B0511.6 – ATP-dependent RNA helicase, Caenorhabditis elegans

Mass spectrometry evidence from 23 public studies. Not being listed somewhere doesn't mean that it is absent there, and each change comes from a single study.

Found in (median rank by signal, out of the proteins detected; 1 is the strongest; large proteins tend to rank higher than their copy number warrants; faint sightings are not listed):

  gonad; #290 of 2500 (1 study)
  young adult; #1100 of 5200 (2 studies, 860 to 1400)
  whole animal; #1100 of 5000 (3 studies, 1000 to 1300)
  larva; #1100 of 3300 (1 study)
  whole body; #1400 of 5100 (4 studies, 810 to 1700)
  whole organism; #1500 of 4100 (6 studies, 940 to 2200)
  adult worm; #1100 of 2100 (1 study)
  L4 larva; #1100 of 1700 (1 study)

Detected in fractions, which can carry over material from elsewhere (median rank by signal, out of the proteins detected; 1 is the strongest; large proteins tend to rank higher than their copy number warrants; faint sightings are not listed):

  whole animal, insoluble fraction; #680 of 3900 (1 study)
  whole animal, polysomes; #640 of 2900 (1 study)

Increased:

  added Sip1 vs no added chaperone [insoluble fraction of lysate from non-synchronized hsp-17 deletion Caenorhabditis elegans heated at 37 °C]: 2.2-fold (n=4)
  day 15 vs day 1 of adulthood, wild type [whole adult C. elegans worms]: 2.3-fold (n=4)
  ncl-1 RNAi vs control RNAi at adult day 2 [whole adult Caenorhabditis elegans worms fed E. coli HT115]: 1.6-fold (n=5)
  ncl-1 RNAi vs control RNAi at adult day 6 [whole adult Caenorhabditis elegans worms fed E. coli HT115]: 1.7-fold (n=5)
  ncl-1 RNAi vs control RNAi at adult day 12 [whole adult Caenorhabditis elegans worms fed E. coli HT115]: 2.7-fold (n=5)

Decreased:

  UV-B (60 mJ/cm2, 6 h) vs mock treatment [whole L1 larvae of Caenorhabditis elegans (wild type N2)]: 1.7-fold (n=5)
  day 6 vs day 0, wild type [insoluble protein aggregates from Caenorhabditis elegans]: 1.6-fold (n=3)
  tif-1A RNAi vs control RNAi at adult day 12 [whole adult Caenorhabditis elegans worms fed E. coli HT115]: 1.6-fold (n=5)
  adult day 12 vs adult day 2, both control RNAi [whole adult Caenorhabditis elegans worms fed E. coli HT115]: 2.2-fold (n=5)

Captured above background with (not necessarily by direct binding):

  unmodified C RNA bait vs beads only [streptavidin bead pull-downs from gravid adult Caenorhabditis elegans lysate]: 3.8-fold (n=3)
  UFD-3 TurboID pull-down vs no TurboID control [streptavidin pull-downs from Caenorhabditis elegans worms]: 8.5-fold (n=3)

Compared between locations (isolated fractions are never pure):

  gonad vs intestine, single-worm tissue [Caenorhabditis elegans]: 46-fold higher (n=6)
  gonad vs intestine, tissue pooled from five worms [Caenorhabditis elegans]: 3.3-fold higher (n=4)